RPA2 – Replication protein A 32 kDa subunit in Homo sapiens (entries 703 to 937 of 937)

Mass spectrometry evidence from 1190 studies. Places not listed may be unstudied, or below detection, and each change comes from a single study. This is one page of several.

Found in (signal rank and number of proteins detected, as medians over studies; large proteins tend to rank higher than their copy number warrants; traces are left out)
- kidney tubulointerstitium	no. 4200 of 6800 (1 study)
- metastatic pancreatic ductal adenocarcinoma tumor	no. 4300 of 7000 (1 study)
- HFFF2 cells	no. 4400 of 6700 (1 study)
- K029A cells	no. 4400 of 6600 (1 study)
- fibroblasts (Homo sapiens with Human betaherpesvirus 5)	no. 4600 of 6900 (1 study)
- THP-1 macrophages (Homo sapiens with Vaccinia virus)	no. 4900 of 7200 (1 study)
- fibroblasts (Homo sapiens with Murine respirovirus)	no. 4900 of 7300 (1 study)

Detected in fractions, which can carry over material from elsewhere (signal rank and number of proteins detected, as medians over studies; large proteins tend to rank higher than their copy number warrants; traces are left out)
- HEK293 cells, nucleus	no. 150 of 1200 (1 study)
- Expi293F cells, extracellular vesicles	no. 360 of 2900 (1 study)
- HEK293 cells, nucleoplasm	no. 470 of 4000 (1 study)
- HEK293F cells, cytosol	no. 410 of 2900 (1 study)
- SU-DHL-5 cells, chromatin	no. 450 of 3400 (1 study)
- HEK293F cells, cytoplasm	no. 610 of 5700 (1 study)
- HEK293F cells, nucleus	no. 590 of 5100 (1 study)
- HEK293 cells, cytosol	no. 500 of 3500 (1 study)
- HL-60 cells, nucleus	no. 390 of 1900 (1 study)
- MHCC97L cells, extracellular vesicles	no. 420 of 1500 (1 study)
- Jurkat cells, extracellular vesicles	no. 620 of 3100 (2 studies, 350 to 890)
- naive pluripotent stem cells, chromatin	no. 860 of 5600 (1 study)
- MDA-MB-231 cells, nucleus	no. 820 of 4600 (1 study)
- MDA-MB-231 cells, cytosol	no. 780 of 4200 (1 study)
- HEK293T cells, FUS droplets	no. 590 of 2400 (1 study)
- IMR-90 cells, soluble fraction	no. 1100 of 7100 (1 study)
- HEK293 cells, Sarkosyl-soluble fraction	no. 750 of 3300 (1 study)
- HEK293 cells, culture medium	no. 650 of 2500 (1 study)
- KBM-7 cells, chromatin	no. 760 of 3200 (1 study)
- HAP1 cells, nucleus	no. 660 of 2400 (1 study)
- BLaER1 cells, chromatin	no. 950 of 4800 (1 study)
- PANC-1 cells, culture medium	no. 730 of 2800 (1 study)
- IMR-5 cells, plasma membrane	no. 940 of 4500 (1 study)
- HCT116 cells, nucleus	no. 840 of 3500 (1 study)
- U2OS cells, nucleus	no. 790 of 3100 (1 study)
- HEK293 cells, exported nanoparticle-condensate complexes	no. 720 of 2500 (1 study)
- HCT116 cells, cytoplasm	no. 820 of 3200 (1 study)
- NGP cells, plasma membrane	no. 1100 of 5500 (1 study)
- IMR-90 cells, insoluble fraction	no. 1300 of 7300 (1 study)
- 16HBE14o- cells, microvesicles	no. 980 of 3800 (1 study)
- LNCaP cells, extracellular vesicles	no. 990 of 3800 (1 study)
- HEK293 cells, soluble fraction	no. 1100 of 4300 (1 study)
- NCCIT cells, membranes	no. 1000 of 3400 (1 study)
- BEAS-2B cells, cytoplasm	no. 1100 of 3800 (1 study)
- hippocampus, RIPA buffer extract	no. 1200 of 4200 (1 study)
- neuroblastoma xenograft, plasma membrane	no. 1200 of 4500 (1 study)
- SH-SY5Y cells, plasma membrane	no. 1300 of 4600 (1 study)
- HEK293 cells, chromatin	no. 1300 of 4500 (1 study)
- engineered vascular tissue, ECM-enriched extract (guanidine)	no. 1900 of 7800 (1 study)
- engineered vascular tissue, soluble extract	no. 2200 of 8100 (1 study)

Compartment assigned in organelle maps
- nucleus	NCI-H1568 cells, NCI-H1975 cells, NCI-H2009 cells, SGBS preadipocytes, HCT116 cells
- cytosol (UniProt gives nucleus and pml body)	SGBS adipocytes, A549 cells

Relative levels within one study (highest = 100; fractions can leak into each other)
- U-937 cells 100, OCI-AML3 cells 95, MV4-11 cells 92, PL-21 cells 85, down to ML-2 cells 48
- KYSE-270 cells 100, COR-L24 cells 73, SU.86.86 cells 69, TT cells 32
- embryonic stem cells 100, 2102Ep cells 82, foreskin fibroblasts 11
- Jurkat cells 100, HEK293T cells 99, SK-N-AS cells 50, CAL-33 cells 35
- HEK293T cells 100, HCT116 cells 63, U2OS cells 47, RPE1 cells 46
- HLE cells 100, HLF cells 94, SNU-182 cells 72, Huh7 cells 66, down to HuH-6 cells 41
- Jurkat cells 100, SK-MEL-2 cells 80, K562 cells 72, BLM cells 72, down to SK-MEL-147 cells 48
- PANC-1 cells 100, HPAC cells 70, MIA PaCa-2 cells 40, SW1990 cells 39, down to AsPC-1 cells 28
- HLE cells 100, HLF cells 93, PH5CM-LTb1 cells 79, PH5CH-LTm cells 74, down to Huh-6 cells 41
- NCI-H23 cells culture medium 100, NCI-H1975 cells culture medium 50, NCI-H1437 cells culture medium 39
- PANC-1 and stellate cell co-culture 100, PANC-1 cells 88
- KURAMOCHI cells 100, A2780 cells 79, IGROV1 cells 62, CaOV3 cells 54, down to NIH:OVCAR-3 cells 39
- fractions of neural stem cells: nucleus 100, whole 52, cytosol 42
- fractions of HEK293T cells: whole 100, microsomes 73, SEC61b-positive ER membrane vesicles 50

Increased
- human 22Rv1 prostate cancer cells; PeS-9 (4 µM, 48 h) vs DMSO vehicle: 2.8× (n=3)
- human A375 melanoma cells; gemcitabine (20 nM, 24 h) vs untreated: 1.8× (n=3)
- human BT-549 breast cancer cells vs human MCF-10A breast epithelial cells; BT-549 triple-negative breast cancer cells vs non-tumorigenic MCF-10A cells: 1.8× (n=9)
- human Calu-3 cells; SARS-CoV-2 infection (24 h) vs mock: 1.3× (n=3)
- embryoid bodies differentiated from human hi12 iPSCs vs human hi12 induced pluripotent stem cells; embryoid bodies vs iPSCs: 1.4× (n=3)
- crude chromatin fraction of human HEK293 cells; heat shock vs control: 1.6× (n=3)
- human HEK293 wild-type cells; hypoxia (1% O2, 1 week) vs normoxia (21% O2): 1.5× (n=3)
- hepatic progenitor cells (day 9 of differentiation) derived from human embryonic stem cells; HNF4A DNA-binding domain deletion vs wild type, at day 9: 1.7× (n=4)
- immature hepatocytes (day 16 of differentiation) derived from human embryonic stem cells; HNF4A DNA-binding domain deletion vs wild type, at day 16: 1.6× (n=4)
- human HFF-1 foreskin fibroblasts; HCMV infection (72 h) vs mock, in wild-type cells: 2.2× (n=4)
- human HFF-1 foreskin fibroblasts; HCMV infection (72 h) vs mock, in ZAP knockout cells: 2× (n=4)
- H9 human embryonic stem cells differentiating into induced neurons by NGN2 induction; day 4 vs day 0 of neuronal differentiation: 1.3× (n=2)
- H9 human embryonic stem cells differentiating into induced neurons by NGN2 induction; day 6 vs day 0 of neuronal differentiation: 1.4× (n=2)
- H9 human embryonic stem cells differentiating into induced neurons by NGN2 induction; day 8 vs day 0 of neuronal differentiation: 1.8× (n=2)
- H9 human embryonic stem cells differentiating into induced neurons by NGN2 induction; day 10 vs day 0 of neuronal differentiation: 1.7× (n=2)
- H9 human embryonic stem cells differentiating into induced neurons by NGN2 induction; day 12 vs day 0 of neuronal differentiation: 1.5× (n=2)
- human induced pluripotent stem cells 201B7 vs human dermal fibroblasts HDF1388 in culture; iPSC 201B7 vs parental dermal fibroblasts: 2.2× (n=3)
- infrarenal abdominal aorta tissue from human adults; aneurysm tissue without thrombus vs control aorta: 1.6× (n=5)
- small extracellular vesicles from the supernatant of human iPSC-derived astrocytes; JC polyomavirus infection (day 28) vs mock infection: 3.4× (n=4)
- liver tissue from patients with hepatocellular carcinoma; hepatocellular carcinoma tumor vs adjacent non-tumor tissue: 1.6× (n=124)
- formalin-fixed paraffin-embedded liver tissue from patients with hepatocellular carcinoma; lymphocyte-rich hepatocellular carcinoma vs adjacent normal tissue: 1.9× (n=13)
- human MCF7 breast cancer cells; long-term estrogen-deprived (LTED) vs parental, both serum-starved and unstimulated: 1.9× (n=3)
- human MCF7 breast cancer cells; long-term estrogen-deprived (LTED) cells in their own estrogen-free medium vs parental cells in normal medium: 1.6× (n=3)
- human MCF7 breast cancer cells; long-term estrogen deprivation vs parental regular medium: 1.8× (n=3)
- human MDA-MB-231 breast cancer cells vs human MCF-10A breast epithelial cells; MDA-MB-231 triple-negative breast cancer cells vs non-tumorigenic MCF-10A cells: 1.6× (n=9)
- extracellular vesicles secreted by human MOLM-14 acute myeloid leukemia cells; 100 nM crenolanib vs DMSO control: 1.9× (n=3)
- extracellular vesicles secreted by human MOLM-14 acute myeloid leukemia cells; 10 nM crenolanib plus 50 nM HPI-1 vs DMSO control: 1.6× (n=3)
- 3D neural stem cell spheroids derived from human SBAD2 iPSCs by neural induction vs human SBAD2 induced pluripotent stem cells; day 21 neural stem cells vs day 0 iPSCs: 1.7× (n=5)
- human PaTu-8902 pancreatic cancer cells; 500 nM brequinar (7 days) vs DMSO: 1.4× (n=3)
- human PaTu-8902 pancreatic cancer cells; 5 uM brequinar (7 days) vs DMSO: 2.2× (n=3)
- human SUM159 breast cancer cells; MZ1-resistant vs parental: 1.6× (n=4)
- human SW620 colorectal cancer cells; oxaliplatin vs untreated, both with OGT knockdown: 3.1× (n=3)
- human U251 glioblastoma cells under continuous temozolomide treatment; temozolomide for 3 days vs untreated: 1.5× (n=5)
- human U251 glioblastoma cells under continuous temozolomide treatment; temozolomide for 6 days vs untreated: 1.9× (n=5)

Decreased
- human 1BR3-hTERT immortalized fibroblasts; 6 Gy irradiation (48 h) vs untreated, in PBRM1 knockout cells: 1.6× (n=2)
- human A673 Ewing sarcoma cells; 3D culture vs 2D adherent culture, control shGFP cells: 1.3× (n=3)
- primary B cells isolated from human peripheral blood and cultured; EBV infection (28 days) vs uninfected: 1.3× (n=3)
- human bone marrow-derived mesenchymal stromal cells expanded in culture; adipogenic differentiation (14 days) vs undifferentiated: 2.4× (n=5)
- primary chronic lymphocytic leukemia B cells from peripheral blood of patients, cultured ex vivo; 96 h after BCR stimulation vs before stimulation: 1.6× (n=6)
- 10-week cortical organoids differentiated from human induced pluripotent stem cells vs human induced pluripotent stem cells (UCLiOO017-A-1 line); cortical organoids (IDMA medium) vs undifferentiated iPSCs: 2.6× (n=3)
- 10-week cortical organoids differentiated from human induced pluripotent stem cells vs human induced pluripotent stem cells (UCLiOO017-A-1 line); cortical organoids (BrainPhys medium) vs undifferentiated iPSCs: 3× (n=3)
- cultured human cells; STM METTL3 inhibitor vs DMSO: 1.6× (n=4)
- conditioned medium of human DiFi colorectal cancer cells; 3D bioreactor vs 2D plate culture, supermeres: 8× (n=3)
- human EW-22 Ewing sarcoma cells with doxycycline-inducible EWSR1-FLI1 shRNA; doxycycline-induced EWSR1-FLI1 knockdown vs untreated: 1.6× (n=3)
- human HT-29 colorectal adenocarcinoma cells; 25 µM mitragynine (24 h) vs DMSO vehicle: 2.3× (n=5)
- human hTERT RPE-1 retinal pigment epithelial cells; ionizing radiation-induced senescence vs proliferating cells: 2.9× (n=4)
- NP-40-soluble fraction of human IMR90 lung fibroblasts; replicative senescent vs proliferative: 1.6× (n=4)
- total lysate of human IMR90 lung fibroblasts; replicative senescent vs proliferative: 1.6× (n=4)
- proliferative early-passage human IMR90 lung fibroblasts; Inflachromene (5 days) vs untreated: 1.7× (n=3)
- proliferative early-passage human IMR90 lung fibroblasts; serum starvation (0.01% FBS, 1 day) vs complete medium: 1.8× (n=3)
- induced hepatocytes differentiated from human iPSCs in culture vs human induced pluripotent stem cells; induced hepatocytes vs iPSCs, both control: 1.8× (n=5)
- human hiPSC-derived Ngn2-induced neurons vs human hiPSCs; Ngn2-induced neurons (18 days) vs hiPSCs: 3× (n=2)
- day-12 induced neurons derived from human H9 embryonic stem cells; ATG12 knockout vs wild type: 1.3× (n=3)
- human iPSC-derived NGN2-induced glial-free excitatory neurons (igNeurons) differentiated from iPSCs; 9 days of differentiation vs undifferentiated iPSCs: 2× (n=3)
- human iPSC-derived NGN2-induced glial-free excitatory neurons (igNeurons) differentiated from iPSCs; day 40 neurons vs undifferentiated iPSCs: 3.8× (n=3)
- human iPSC-derived cells carrying doxycycline-inducible NGN2, cultured feeder-free; day 7 of neuronal induction vs undifferentiated iPSCs: 1.5× (n=3)
- human iPSC-derived cardiomyocytes; day 60 vs day 5 of maturation, cTnC D65A mutant: 2.7× (n=3)
- human iPSC-derived endothelial cells vs human induced pluripotent stem cells; iPSC-derived endothelial cells (day 21) vs undifferentiated iPSCs: 2× (n=3)
- human KOLF2.1J iPSCs differentiated into neurons in culture; day 7 of neuronal differentiation vs undifferentiated iPSCs: 5.5× (n=5)
- human KOLF2.1J iPSCs differentiated into neurons in culture; day 10 of neuronal differentiation vs undifferentiated iPSCs: 5.2× (n=5)
- human KOLF2.1J iPSCs differentiated into neurons in culture; day 14 of neuronal differentiation vs undifferentiated iPSCs: 5.6× (n=5)
- human KOLF2.1J iPSCs differentiated into neurons in culture; day 21 of neuronal differentiation vs undifferentiated iPSCs: 6.6× (n=5)
- human KOLF2.1J iPSCs differentiated into neurons in culture; day 28 of neuronal differentiation vs undifferentiated iPSCs: 8.2× (n=5)
- human NGN3-inducible iPSC-derived neurons (NGN3m line) differentiated in culture; day 5 vs day 0 of doxycycline-induced NGN3 differentiation: 1.5× (n=3)
- human NGN3-inducible iPSC-derived neurons (NGN3m line) differentiated in culture; day 5 vs day 3 of doxycycline-induced NGN3 differentiation: 1.8× (n=3)
- human Ff-I01 iPSCs differentiated into hepatocyte-like cells in 2D culture; day 4 of differentiation vs day 0 iPSCs: 1.5× (n=2)
- human Ff-I01 iPSCs differentiated into hepatocyte-like cells in 2D culture; day 7 of differentiation vs day 0 iPSCs: 1.8× (n=3)
- human Ff-I01 iPSCs differentiated into hepatocyte-like cells in 2D culture; day 9 of differentiation vs day 0 iPSCs: 1.8× (n=3)
- human Ff-I01 iPSCs differentiated into hepatocyte-like cells in 2D culture; day 11 of differentiation vs day 0 iPSCs: 2.3× (n=3); this study has 3 more such comparisons
- human jejunal enteroids derived from adult stem cells; apical-out suspension culture vs Matrigel culture, both in differentiation medium for 6 days: 2.9× (n=4)
- human LNCaP cells grown in charcoal-stripped serum medium; 10 nM R1881 vs ethanol vehicle: 1.7× (n=3)
- human LUHMES cells differentiated towards neurons in culture; day 15 of differentiation vs day 0, wild type: 1.8× (n=3)
- laser-microdissected cells from FFPE lymph node tissue of a patient with composite lymphoma; classical Hodgkin lymphoma cells vs small lymphocytic lymphoma cells: 2.1× (n=4, technical repeats)
- monocyte-derived myeloid cells from healthy human blood donors vs monocytes from healthy human blood donors; M1 macrophages vs monocytes: 2.7× (n=3)
- monocyte-derived myeloid cells from healthy human blood donors vs monocytes from healthy human blood donors; M2 macrophages vs monocytes: 4.2× (n=3)
- soluble nuclear fraction of human MB135 myoblasts with inducible PABPN1 Ala16; doxycycline-induced expanded PABPN1 (Ala16) vs vehicle: 1.7× (n=3)
- human MDA-MB-231 breast cancer cells; palbociclib (7 days) vs DMSO, in serum-containing medium: 2× (n=2)
- human MDA-MB-231 breast cancer cells; palbociclib (7 days) vs DMSO, serum-free medium for the last 24 h: 1.4× (n=3)
- serum-free culture medium of human MDA-MB-231 breast cancer cells; palbociclib (7 days) vs DMSO: 1.3× (n=3)
- pancreatic cells differentiated in vitro from human embryonic stem cell line HUES8; day 59 duct-like organoids vs day 13 pancreatic progenitors: 1.5× (n=3)
- laser-microdissected cells from formalin-fixed prostate tissue of a patient with signet ring cell carcinoma; signet ring carcinoma cells vs non-cancerous epithelial cells: 1.7× (n=3)
- human SH-SY5Y neuroblastoma cells; retinoic acid in 10% FBS for 6 days vs undifferentiated: 1.6× (n=3)
- human SH-SY5Y neuroblastoma cells; retinoic acid then retinoic acid plus TPA in 10% FBS for 6 days vs undifferentiated: 1.9× (n=3)
- human SH-SY5Y neuroblastoma cells; differentiation for 10 days vs undifferentiated, wild type: 1.5× (n=3)
- full-thickness skin biopsies from leg wounds of healthy older adults; 2 days after wounding vs 1 day after wounding: 1.4× (n=14)
- patient-derived SU-DIPGXIII diffuse midline glioma cells; FB23-2 (8 µM, 24 h) vs DMSO: 1.9× (n=3)
- human WI-38 fibroblast cells; aging vs control: 2.6×

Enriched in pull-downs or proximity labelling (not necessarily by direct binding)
- RIME pull-downs from human 42D enzalutamide-resistant prostate cancer cells; ARNTL pull-down vs IgG, enzalutamide-resistant 42D cells: 2.9× (n=4)
- immunoprecipitates from human chronic lymphocytic leukemia cells vs immunoprecipitates from human B-cell lysates; TCL1A antibody pull-down vs IgG isotype control: 17× (n=3)
- streptavidin pull-downs from human cells expressing miniTurbo-OPTN-GFP; biotin labeling vs no biotin, both after bafilomycin A1 pretreatment: 4× (n=4)
- streptavidin bead pull-downs from lysates of differentiated human KM571 muscle cells; tcDNA phosphorothioate SSO pull-down vs beads alone: quantified only in tcDNA SSO (n=3)
- streptavidin bead pull-downs from lysates of differentiated human KM571 muscle cells; tcDNA TSB-C1 pull-down vs beads alone: quantified only in tcDNA TSB-C1 (n=3)
- tagged-bait pull-downs from human Flp-In T-REx 293 cells; ADAR1 p150 EAA mutant bait vs GFP control bait, no interferon: 2.8× (n=3)
- biotinylated DNA pull-downs from nuclear extracts of human glioblastoma stem cells; IQGAP3 promoter region 1 DNA pull-down vs control pull-down: 8.6× (n=2)
- biotinylated DNA pull-downs from nuclear extracts of human glioblastoma stem cells; IQGAP3 promoter region 2 DNA pull-down vs control pull-down: 7.4× (n=2)
- streptavidin pull-downs of biotinylated proteins from human HAP1 cells; TurboID-PARP7 pull-down vs parental cells without TurboID: 9× (n=3)
- anti-HA pull-downs from formaldehyde-crosslinked human HAP1 cells; SRBD1-HA pull-down vs parental cells without HA tag: 2.4× (n=4)
- streptavidin pull-downs from human HCT116 cells; base-edited endogenous p53-BirA* fusion vs uncut T2A-BirA* cells (no guide RNA): 6.3× (n=3)
- His-PARP10 pull-downs from human HCT116 cell lysate; PARP10 pull-down vs control pull-down: 2.3× (n=4)
- streptavidin pull-downs of biotinylated nuclear proteins from human HCT116 cells; RBM42-APEX2 pull-down vs parental control without APEX2, untreated: quantified only in RBM42-APEX2 untreated (n=3)
- streptavidin pull-downs of biotinylated nuclear proteins from human HCT116 cells; RBM42-APEX2 pull-down vs parental control without APEX2, both etoposide-treated: 6.7× (n=3)
- anti-Myc pull-downs from human HEK293 cells; Myc-DTX2 pull-down vs empty vector: quantified only in DTX2 (n=3)
- GFP-Trap pull-downs from doxycycline-induced human Flp-In T-REx 293 cells; GFP-FIP200 pull-down vs GFP alone, complete medium: 430× (n=3)
- GFP-Trap pull-downs from doxycycline-induced human Flp-In T-REx 293 cells; GFP-FIP200 pull-down vs GFP alone, EBSS starvation for 2 h: 1100× (n=3)
- APEX proximity-labelling streptavidin pull-downs from human HEK293 cells expressing mu-opioid receptor; EYA4-APEX vs cytosolic APEX: 5× (n=3)
- streptavidin pull-downs of biotinylated proteins from human HEK293 cells; APEX2-CFTR WT pull-down vs non-transfected cells: quantified only in APEX2-CFTR WT (n=3)
- streptavidin pull-downs from human HEK293 cells; tLT330-BirA*Flag pull-down vs BirA*Flag alone: 4.1× (n=3)
- anti-Flag pull-downs from human HEK293 cells; Flag-ZUP1 wild type pull-down vs empty vector pull-down: quantified only in ZUP1 WT (n=4)
- anti-Flag pull-downs from human HEK293 cells; Flag-ZUP1 CA mutant pull-down vs empty vector pull-down: quantified only in ZUP1 CA (n=4)
- streptavidin-bead pull-downs from human HEK293T cell lysate; nucleosome pull-down vs empty beads: 52× (n=3)
- streptavidin-bead pull-downs from human HEK293T cell lysate; chromatosome (unmodified H1.2) pull-down vs empty beads: 41× (n=3)
- Af1521 macrodomain pull-downs from human HEK293T cells expressing YFP-PARP14 vs empty control-bead pull-downs from human HEK293T cells expressing YFP-PARP14; Af1521 beads vs empty beads, with wild-type PARP14 expressed: quantified only in WT Af1521 (n=5, technical repeats)
- Af1521 macrodomain pull-downs from human HEK293T cells expressing YFP-PARP14 vs empty control-bead pull-downs from human HEK293T cells expressing YFP-PARP14; Af1521 beads vs empty beads, with macrodomain 1 mutant PARP14 expressed: quantified only in MD1 Af1521 (n=5, technical repeats)
- anti-FLAG pull-downs from mitochondria of human HEK293T cells; TOMM22-FLAG pull-down vs empty vector pull-down: 2× (n=4)
- streptavidin pull-downs of biotinylated proteins from live human HEK293T cells expressing APEX2 constructs; APEX2-lamin A fusion vs free APEX2: 3.7× (n=4)
- streptavidin pull-downs from methanol-fixed human HEK293T cells expressing lamin A, labelled in trans with scFv-APEX2; SunTag-lamin A vs untagged lamin A: 2.2× (n=4)
- streptavidin pull-downs from paraformaldehyde-fixed human HEK293T cells expressing lamin A, labelled in trans with scFv-APEX2; SunTag-lamin A vs untagged lamin A: 2.4× (n=3)
- anti-GFP pull-downs from human HEK293T cells transfected with GFP constructs; BBS4-GFP pull-down vs GFP alone: quantified only in BBS4 bait (n=4)
- anti-AAK1 immunoprecipitates from human hTERT RPE1 cells; anti-AAK1 IP from wild-type vs AAK1 knockout cells: 4.9× (n=4)
- anti-HA pull-downs from human Huh7.5 hepatoma cells; HA-tagged VCP pull-down vs empty-vector control pull-down, mock-infected: quantified only in VCP mock (n=5)
- antisense-oligonucleotide pull-downs from UV-crosslinked human umbilical vein endothelial cell (HUVEC) lysate; PCAT19 antisense oligonucleotide pull-down vs scrambled oligonucleotide control: 3.8× (n=6)
- RNA-binding protein pull-downs from human Jurkat T cells co-incubated with EVs from RBE cells; EV RNA-tagged pull-down vs control, 5 h co-incubation: 4.5× (n=3)
- streptavidin pull-downs with biotinylated monobodies from human K562 cell lysate; AS25 monobody pull-down vs HA4 Y87A control monobody pull-down: quantified only in AS25 (n=3)
- RIME pull-downs from human LNCaP prostate cancer cells; ARNTL pull-down vs IgG, cells treated with enzalutamide for 48 h: 2.1× (n=4)
- anti-FLAG pull-downs from human MDA-MB-231 cells; RPA2 bait pull-down vs no-bait control, both etoposide-treated: 6300× (n=3)
- neutravidin pull-downs of biotinylated proteins from human NB4 cells expressing BirA ligase; C/EBPα p42-BirA vs BirA alone: 4× (n=8)
- streptavidin pull-downs from patient-derived glioblastoma culture U3017MG; endocytosed biotinylated capture vs control capture, hypoxia: quantified only in Endocytosed hypoxia (n=3)
- anti-GFP pull-downs from human U2OS cells; GFP-TPX2 pull-down vs GFP alone: 4.6× (n=3)
- streptavidin pull-downs from human U2OS Flp-In T-REx cells expressing TurboID fusions, induced with tetracycline for 24 h; TurboID-TAp53β pull-down vs TurboID alone: 15× (n=3)
- streptavidin pull-downs from human U2OS Flp-In T-REx cells expressing TurboID fusions, induced with tetracycline for 24 h; TurboID-TAp53γ pull-down vs TurboID alone: 5.3× (n=3)
- streptavidin pull-downs from human U2OS Flp-In T-REx cells expressing TurboID fusions, induced with tetracycline for 24 h; TurboID-Δ133p53α pull-down vs TurboID alone: 4.8× (n=3)
- streptavidin pull-downs from human U2OS Flp-In T-REx cells expressing TurboID fusions, induced with tetracycline for 24 h; TurboID-Δ133p53β pull-down vs TurboID alone: 2.8× (n=3)
- streptavidin pull-downs from human U2OS Flp-In T-REx cells expressing TurboID fusions, induced with tetracycline for 24 h; TurboID-Δ40p53α pull-down vs TurboID alone: 23× (n=3)
- streptavidin pull-downs from human U87MG glioma cells; endocytosed biotinylated capture vs control capture, normoxia: 2.5× (n=3)
- RIME chromatin pull-downs from human VCaP cells; SUMO2/3 pull-down vs IgG control pull-down, vehicle-treated: 14× (n=3)

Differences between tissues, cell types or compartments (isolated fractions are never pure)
- Homo sapiens; embryonal carcinoma cells vs foreskin fibroblasts: 6.7× higher (n=3)
- Homo sapiens CD4+ T cells; nucleus vs cytosol, resting cells: 2.5× lower (n=3)
- Homo sapiens CD4+ T cells; membrane/organelle fraction vs cytosol, resting cells: 1.8× lower (n=3)
- cortical brain tissue of healthy adult humans; isolated cerebral vessels vs bulk cortical tissue: 3.4× lower (n=4)
- FACS-sorted cells from human cerebral organoids carrying a DCX-YFP reporter; DCX-YFP positive vs negative cells, time point 2: 4.4× lower (n=3)
- microdissected layers of human developing neocortex; cortical plate vs ventricular zone: 3.7× lower (n=4, technical repeats)
- Homo sapiens; embryonic stem cells vs foreskin fibroblasts: 7.4× higher (n=3)
- Homo sapiens; foreskin fibroblasts vs H9 embryonic stem cells: 1.4× lower (n=3)
- Homo sapiens; foreskin fibroblasts vs HS980 embryonic stem cells: 1.3× lower (n=3)
- Homo sapiens foreskin fibroblasts; nuclear vs cytoplasmic fraction, mock-infected: 1.6× higher (n=3)
- Homo sapiens; immortalized HCMEC/D3 cells vs primary HBMVEC: 2.3× higher (n=3)
- human HEK293T cells expressing cleavable epitope-tagged SEC61b; microsomes vs cell lysate: 1.4× lower (n=3)
- Homo sapiens; hepatic stellate cells vs hepatocytes: quantified only in Stellate cells (n=3)
- Homo sapiens; Huh-7 Lunet hepatoma cells vs HEK293 cells: 2.2× lower (n=4)
- Homo sapiens; HUVECs vs iPSCs: 1.7× lower (n=3)
- Homo sapiens; hiPS cells vs HEK293 cells, both carrying inducible KRAB-dCas9: 2.1× lower (n=3)
- Homo sapiens; KURAMOCHI vs OVSAHO cells: 1.8× higher (n=6)
- Homo sapiens; KURAMOCHI vs NIHOVCAR3 cells: 2.3× higher (n=6)
- Homo sapiens; KURAMOCHI vs CAOV3 cells: 1.8× higher (n=6)
- sorted cells of the IDH1-mutant astrocytoma-derived line LGG275 after growth factor withdrawal; CD44-negative GLAST-negative oligodendrocyte-like cells vs CD44-positive GLAST-positive astrocyte-like cells: 1.6× higher (n=3)
- Homo sapiens; monocytes vs CD8+ T cells: 1.7× lower (n=4)
- human neural stem cells; nucleus vs whole cell input: 1.9× higher (n=4)
- human neural stem cells; nucleus vs cytosol: 2.4× higher (n=4)
- Homo sapiens; hSYN1::dTomato+ neurons vs SOX2::EGFP+ progenitors at day 40: 2.2× lower (n=3)
- Homo sapiens; hSYN1::dTomato+ neurons vs SOX2::EGFP+ progenitors at day 60: 1.5× lower (n=3)
- Homo sapiens; hSYN1::dTomato+ neurons vs SOX2::EGFP+ progenitors at day 90: 1.4× lower (n=3)
- Homo sapiens; hSYN1::dTomato+ neurons vs SOX2::EGFP+ progenitors at day 120: 1.4× lower (n=3)
- Homo sapiens; islets vs exocrine tissue, non-pregnant: 1.7× higher (n=6)
- Homo sapiens; SCC-25 cells vs HSC-6 cells: 1.7× higher (n=3)
- human SW620 colorectal cancer cells; small membrane-bound remnants vs cell lysate: quantified only in SW620 lysate (n=3)
- Homo sapiens; fibroblast-like synoviocytes vs mesenchymal stromal cells: 2.1× higher (n=5)

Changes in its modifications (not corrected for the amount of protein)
- K231 acetylation (P15927): human HAP1 cells; HDAC3 knockout with catalytically inactive HDAC3 vs wild type: 1.5× lower (n=3)
- K265 acetylation (P15927): human HAP1 cells; HDAC3 knockout with catalytically inactive HDAC3 vs wild type: 1.5× lower (n=3)
- S174 phosphorylation (P15927): human NCI-H358 lung cancer cells; MRTX1257 (72 h) vs DMSO: 2.1× lower (n=4)
- S174 phosphorylation (P15927): human OVCAR5 ovarian cancer cells; cisplatin for 24 h vs untreated, V5 control cells: quantified only in V5 cisplatin 24h (n=4)
- S174 phosphorylation (P15927): human OVCAR5 ovarian cancer cells; cisplatin for 24 h vs untreated, V5-CT45 cells: quantified only in CT45 cisplatin 24h (n=4)
- S238 phosphorylation (P15927): human RPE-1 retinal pigment epithelial cells; DYRK1A(WT)-SFB overexpression vs parental: 1.4× lower (n=4)